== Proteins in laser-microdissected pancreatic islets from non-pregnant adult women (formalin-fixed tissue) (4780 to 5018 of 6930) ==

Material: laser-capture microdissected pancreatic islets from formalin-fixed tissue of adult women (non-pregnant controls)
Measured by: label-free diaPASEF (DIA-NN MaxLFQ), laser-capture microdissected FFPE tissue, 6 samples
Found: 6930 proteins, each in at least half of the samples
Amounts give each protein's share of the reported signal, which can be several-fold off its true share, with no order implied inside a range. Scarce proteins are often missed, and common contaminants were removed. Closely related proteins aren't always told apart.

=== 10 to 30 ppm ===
symbol	protein_id	name
ABHD13	Q7L211	Protein ABHD13
ACOT11	Q8WXI4	Acyl-coenzyme A thioesterase 11
ACTL6B	O94805	Actin-like protein 6B
ADPRH	P54922	ADP-ribosylhydrolase ARH1
AHDC1	Q5TGY3	Transcription factor Gibbin
AKAP8	O43823	A-kinase anchor protein 8
ALDH1A2	O94788	Retinal dehydrogenase 2
ALKBH4	Q9NXW9	Alpha-ketoglutarate-dependent dioxygenase alkB homolog 4
ANAPC4	Q9UJX5	Anaphase-promoting complex subunit 4
ANKLE2	Q86XL3	Ankyrin repeat and LEM domain-containing protein 2
ANKRD17	O75179	Ankyrin repeat domain-containing protein 17
ANKRD65	E5RJM6	Ankyrin repeat domain-containing protein 65
ANKZF1	Q9H8Y5	tRNA endonuclease ANKZF1
ANXA9	O76027	Annexin A9
APOOL	Q6UXV4	MICOS complex subunit MIC27
ARFRP1	Q13795	ADP-ribosylation factor-related protein 1
ARHGEF17	Q96PE2	Rho guanine nucleotide exchange factor 17
ARHGEF37	A1IGU5	Rho guanine nucleotide exchange factor 37
ARIH2	O95376	E3 ubiquitin-protein ligase ARIH2
ARSD	P51689	Arylsulfatase D
ATE1	O95260	Arginyl-tRNA--protein transferase 1
BCAR1	P56945	Breast cancer anti-estrogen resistance protein 1
BLOC1S4	Q9NUP1	Biogenesis of lysosome-related organelles complex 1 subunit 4
BTD	P43251	Biotinidase
CA11	O75493	Carbonic anhydrase-related protein 11
CAPN13	Q6MZZ7	Calpain-13
CARD19	Q96LW7	Caspase recruitment domain-containing protein 19
CARMIL2	Q6F5E8	Capping protein, Arp2/3 and myosin-I linker protein 2
CCDC127	Q96BQ5	Coiled-coil domain-containing protein 127
CCDC149	Q6ZUS6	Coiled-coil domain-containing protein 149
CCDC186	Q7Z3E2	Coiled-coil domain-containing protein 186
CDK7	P50613	Cyclin-dependent kinase 7
CDKN2AIPNL	Q96HQ2	CDKN2AIP N-terminal-like protein
CHMP5	Q9NZZ3	Charged multivesicular body protein 5
CIC	Q96RK0	Protein capicua homolog
CLYBL	Q8N0X4	Citramalyl-CoA lyase, mitochondrial
CMTM4	Q8IZR5	CKLF-like MARVEL transmembrane domain-containing protein 4
CNOT2	Q9NZN8	CCR4-NOT transcription complex subunit 2
CNOT6L	Q96LI5	CCR4-NOT transcription complex subunit 6-like
CNPY4	Q8N129	Protein canopy homolog 4
COMMD8	Q9NX08	COMM domain-containing protein 8
COX14	Q96I36	Cytochrome c oxidase assembly protein COX14
CRTC3	Q6UUV7	CREB-regulated transcription coactivator 3
CSTF2T	Q9H0L4	Cleavage stimulation factor subunit 2 tau variant
CTSF	Q9UBX1	Cathepsin F
CUL9	Q8IWT3	Cullin-9
CYP3A5	P20815	Cytochrome P450 3A5
DCP1A	Q9NPI6	mRNA-decapping enzyme 1A
DDX49	Q9Y6V7	Probable ATP-dependent RNA helicase DDX49
DDX56	Q9NY93	Probable ATP-dependent RNA helicase DDX56
DENND2D	Q9H6A0	DENN domain-containing protein 2D
DHRS11	Q6UWP2	Dehydrogenase/reductase SDR family member 11
DHX32	Q7L7V1	Putative pre-mRNA-splicing factor ATP-dependent RNA helicase DHX32
DNAJC30	Q96LL9	DnaJ homolog subfamily C member 30, mitochondrial
DPF2	Q92785	Zinc finger protein ubi-d4
DPH1	Q9BZG8	2-(3-amino-3-carboxypropyl)histidine synthase subunit 1
DPYD	Q12882	Dihydropyrimidine dehydrogenase [NADP(+)]
DUSP12	Q9UNI6	Dual specificity protein phosphatase 12
EIF4E2	O60573	Eukaryotic translation initiation factor 4E type 2
ELMO1	Q92556	Engulfment and cell motility protein 1
ELP5	Q8TE02	Elongator complex protein 5
ENTPD4	Q9Y227	Ectonucleoside triphosphate diphosphohydrolase 4
ERBB2	P04626	Receptor tyrosine-protein kinase erbB-2
EXTL2	Q9UBQ6	Exostosin-like 2
FAM83H	Q6ZRV2	Protein FAM83H
FAM8A1	Q9UBU6	Protein FAM8A1
FAM98C	Q17RN3	Protein FAM98C
FASTKD5	Q7L8L6	FAST kinase domain-containing protein 5, mitochondrial
FBXO38	Q6PIJ6	F-box only protein 38
FBXO4	Q9UKT5	F-box only protein 4
FIG4	Q92562	Polyphosphoinositide phosphatase
GDAP1L1	Q96MZ0	Ganglioside-induced differentiation-associated protein 1-like 1
GGH	Q92820	Gamma-glutamyl hydrolase
GIT2	Q14161	ARF GTPase-activating protein GIT2
GJD2	Q9UKL4	Gap junction delta-2 protein
GLE1	Q53GS7	mRNA export factor GLE1
GOLGA1	Q92805	Golgin subfamily A member 1
GPATCH11	Q8N954	G patch domain-containing protein 11
HCFC2	Q9Y5Z7	Host cell factor 2
HERC5	Q9UII4	E3 ISG15--protein ligase HERC5
HERPUD1	Q15011	Homocysteine-responsive endoplasmic reticulum-resident ubiquitin-like domain member 1 protein
HPS5	Q9UPZ3	BLOC-2 complex member HPS5
IFT122	Q9HBG6	Intraflagellar transport protein 122 homolog
IGKV4-1	P06312	Immunoglobulin kappa variable 4-1
IKBIP	Q70UQ0	Inhibitor of nuclear factor kappa-B kinase-interacting protein
IKBKB	O14920	Inhibitor of nuclear factor kappa-B kinase subunit beta
IMP4	Q96G21	U3 small nucleolar ribonucleoprotein protein IMP4
ITGAM	P11215	Integrin alpha-M
KEAP1	Q14145	Kelch-like ECH-associated protein 1
KMT2A	Q03164	Histone-lysine N-methyltransferase 2A
LENG9	Q96B70	Leukocyte receptor cluster member 9
LEO1	Q8WVC0	RNA polymerase-associated protein LEO1
LGALS7	P47929	Galectin-7
LGALS9	O00182	Galectin-9
LGALSL	Q3ZCW2	Galectin-related protein
LIG4	P49917	DNA ligase 4
LMTK2	Q8IWU2	Serine/threonine-protein kinase LMTK2
LUC7L	Q9NQ29	Putative RNA-binding protein Luc7-like 1
LYRM7	Q5U5X0	Complex III assembly factor LYRM7
MAP4K5	Q9Y4K4	Mitogen-activated protein kinase kinase kinase kinase 5
MAPKAPK2	P49137	MAP kinase-activated protein kinase 2
MAST3	O60307	Microtubule-associated serine/threonine-protein kinase 3
MBD1	Q9UIS9	Methyl-CpG-binding domain protein 1
MCUR1	Q96AQ8	Mitochondrial calcium uniporter regulator 1
MED18	Q9BUE0	Mediator of RNA polymerase II transcription subunit 18
MNDA	P41218	Myeloid cell nuclear differentiation antigen
MON1B	Q7L1V2	Vacuolar fusion protein MON1 homolog B
MPHOSPH10	O00566	U3 small nucleolar ribonucleoprotein protein MPP10
MRC2	Q9UBG0	C-type mannose receptor 2
MRPS14	O60783	Small ribosomal subunit protein uS14m
MRPS35	P82673	Small ribosomal subunit protein mS35
MSI1	O43347	RNA-binding protein Musashi homolog 1
MT-ND5	P03915	NADH-ubiquinone oxidoreductase chain 5
MTMR3	Q13615	Phosphatidylinositol-3,5-bisphosphate 3-phosphatase MTMR3
MZT2B	Q6NZ67	Mitotic-spindle organizing protein 2B
NAT1	P18440	Arylamine N-acetyltransferase 1
NDN	Q99608	Necdin
NDUFS6	O75380	NADH dehydrogenase [ubiquinone] iron-sulfur protein 6, mitochondrial
NLN	Q9BYT8	Neurolysin, mitochondrial
NOC2L	Q9Y3T9	Nucleolar complex protein 2 homolog
NOL11	Q9H8H0	Nucleolar protein 11
NOL9	Q5SY16	Polynucleotide 5'-hydroxyl-kinase NOL9
NOP16	Q9Y3C1	Nucleolar protein 16
NOP9	Q86U38	Nucleolar protein 9
NT5C3B	Q969T7	7-methylguanosine phosphate-specific 5'-nucleotidase
NUBPL	Q8TB37	Iron-sulfur cluster transfer protein NUBPL
NUDCD3	Q8IVD9	NudC domain-containing protein 3
NUMBL	Q9Y6R0	Numb-like protein
ORC2	Q13416	Origin recognition complex subunit 2
OSBPL10	Q9BXB5	Oxysterol-binding protein-related protein 10
OTUD4	Q01804	OTU domain-containing protein 4
OTULIN	Q96BN8	Ubiquitin thioesterase otulin
PAK3	O75914	Serine/threonine-protein kinase PAK 3
PARD6A	Q9NPB6	Partitioning defective 6 homolog alpha
PARN	O95453	Poly(A)-specific ribonuclease PARN
PARP10	Q53GL7	Protein mono-ADP-ribosyltransferase PARP10
PATL1	Q86TB9	Protein PAT1 homolog 1
PCOLCE	Q15113	Procollagen C-endopeptidase enhancer 1
PDK2	Q15119	[Pyruvate dehydrogenase (acetyl-transferring)] kinase isozyme 2, mitochondrial
PGR	P06401	Progesterone receptor
PGS1	Q32NB8	CDP-diacylglycerol--glycerol-3-phosphate 3-phosphatidyltransferase, mitochondrial
PHKG2	P15735	Phosphorylase b kinase gamma catalytic chain, liver/testis isoform
PLCG2	P16885	1-phosphatidylinositol 4,5-bisphosphate phosphodiesterase gamma-2
POLG	P54098	DNA polymerase subunit gamma-1
POMT1	Q9Y6A1	Protein O-mannosyl-transferase 1
PON3	Q15166	Serum paraoxonase/lactonase 3
POP1	Q99575	Ribonucleases P/MRP protein subunit POP1
PPFIA3	O75145	Liprin-alpha-3
PPFIBP1	Q86W92	Liprin-beta-1
PPIP5K1	Q6PFW1	Inositol hexakisphosphate and diphosphoinositol-pentakisphosphate kinase 1
PPP1R9A	Q9ULJ8	Neurabin-1
PRKAA2	P54646	5'-AMP-activated protein kinase catalytic subunit alpha-2
PRKAB2	O43741	5'-AMP-activated protein kinase subunit beta-2
PRKG1	Q13976	cGMP-dependent protein kinase 1
PRMT9	Q6P2P2	Protein arginine N-methyltransferase 9
PRORP	O15091	Mitochondrial ribonuclease P catalytic subunit
PRPH	P41219	Peripherin
PSMB10	P40306	Proteasome subunit beta type-10
PTPN12	Q05209	Tyrosine-protein phosphatase non-receptor type 12
PTPN2	P17706	Tyrosine-protein phosphatase non-receptor type 2
PTX3	P26022	Pentraxin-related protein PTX3
PUM3	Q15397	Pumilio homolog 3
PXN	P49023	Paxillin
PYCARD	Q9ULZ3	Apoptosis-associated speck-like protein containing a CARD
QRICH1	Q2TAL8	Transcriptional regulator QRICH1
RAB19	A4D1S5	Ras-related protein Rab-19
RAB3IP	Q96QF0	Rab-3A-interacting protein
RAMAC	Q9BTL3	RNA guanine-N7 methyltransferase activating subunit
REEP3	Q6NUK4	Receptor expression-enhancing protein 3
REG3A	Q06141	Regenerating islet-derived protein 3-alpha
RFC2	P35250	Replication factor C subunit 2
RMND5A	Q9H871	E3 ubiquitin-protein transferase RMND5A
RNF123	Q5XPI4	E3 ubiquitin-protein ligase RNF123
RNF14	Q9UBS8	E3 ubiquitin-protein ligase RNF14
RNF2	Q99496	E3 ubiquitin-protein ligase RING2
RNGTT	O60942	mRNA-capping enzyme
RRP8	O43159	Ribosomal RNA-processing protein 8
RUNDC1	Q96C34	RUN domain-containing protein 1
SBF1	O95248	Myotubularin-related protein 5
SBNO1	A3KN83	Protein strawberry notch homolog 1
SCAI	Q8N9R8	Protein SCAI
SCPEP1	Q9HB40	Retinoid-inducible serine carboxypeptidase
SCYL3	Q8IZE3	Protein-associating with the carboxyl-terminal domain of ezrin
SDF2L1	Q9HCN8	Stromal cell-derived factor 2-like protein 1
SEC16B	Q96JE7	Protein transport protein Sec16B
SENP7	Q9BQF6	Sentrin-specific protease 7
SERINC1	Q9NRX5	Serine incorporator 1
SERPIND1	P05546	Heparin cofactor 2
SEZ6L	Q9BYH1	Seizure 6-like protein
SH3YL1	Q96HL8	SH3 domain-containing YSC84-like protein 1
SHANK3	Q9BYB0	SH3 and multiple ankyrin repeat domains protein 3
SHC1	P29353	SHC-transforming protein 1
SHMT1	P34896	Serine hydroxymethyltransferase, cytosolic
SIPA1	Q96FS4	Signal-induced proliferation-associated protein 1
SLC22A17	Q8WUG5	Solute carrier family 22 member 17
SLC25A40	Q8TBP6	Mitochondrial glutathione transporter SLC25A40
SLC25A42	Q86VD7	Mitochondrial coenzyme A transporter SLC25A42
SLC39A6	Q13433	Zinc transporter ZIP6
SLC7A1	P30825	High affinity cationic amino acid transporter 1
SLMAP	Q14BN4	Sarcolemmal membrane-associated protein
SMPDL3A	Q92484	Cyclic GMP-AMP phosphodiesterase SMPDL3A
SPECC1L	Q69YQ0	Cytospin-A
SRCAP	Q6ZRS2	Helicase SRCAP
SRP19	P09132	Signal recognition particle 19 kDa protein
SRSF4	Q08170	Serine/arginine-rich splicing factor 4
STK16	O75716	Serine/threonine-protein kinase 16
STRN4	Q9NRL3	Striatin-4
SYNM	O15061	Synemin
TAF9B	Q9HBM6	Transcription initiation factor TFIID subunit 9B
TAOK2	Q9UL54	Serine/threonine-protein kinase TAO2
THEM5	Q8N1Q8	Acyl-coenzyme A thioesterase THEM5
TIMM10	P62072	Mitochondrial import inner membrane translocase subunit Tim10
TMBIM6	P55061	Bax inhibitor 1
TMCC3	Q9ULS5	Transmembrane and coiled-coil domain protein 3
TMEM104	Q8NE00	Transmembrane protein 104
TNR	Q92752	Tenascin-R
TOX4	O94842	TOX high mobility group box family member 4
TP53I11	O14683	Tumor protein p53-inducible protein 11
TRAPPC11	Q7Z392	Trafficking protein particle complex subunit 11
TRAPPC2L	Q9UL33	Trafficking protein particle complex subunit 2-like protein
TRRAP	Q9Y4A5	Transformation/transcription domain-associated protein
TSPAN9	O75954	Tetraspanin-9
TTC13	Q8NBP0	Tetratricopeptide repeat protein 13
TTC39A	Q5SRH9	Tetratricopeptide repeat protein 39A
TXNDC15	Q96J42	Thioredoxin domain-containing protein 15
TYW5	A2RUC4	tRNA wybutosine-synthesizing protein 5
UBE4B	O95155	Ubiquitin conjugation factor E4 B
UGGT2	Q9NYU1	UDP-glucose:glycoprotein glucosyltransferase 2
UTP18	Q9Y5J1	U3 small nucleolar RNA-associated protein 18 homolog
VPS13D	Q5THJ4	Intermembrane lipid transfer protein VPS13D
WASHC3	Q9Y3C0	WASH complex subunit 3
WDR46	O15213	WD repeat-containing protein 46
WDR70	Q9NW82	WD repeat-containing protein 70
WIPF1	O43516	WAS/WASL-interacting protein family member 1
XIAP	P98170	E3 ubiquitin-protein ligase XIAP
YOD1	Q5VVQ6	Ubiquitin thioesterase OTU1
ZC3H7B	Q9UGR2	Zinc finger CCCH domain-containing protein 7B
ZFTRAF1	P0DTL6	Zinc finger TRAF-type-containing protein 1
ZNF318	Q5VUA4	Zinc finger protein 318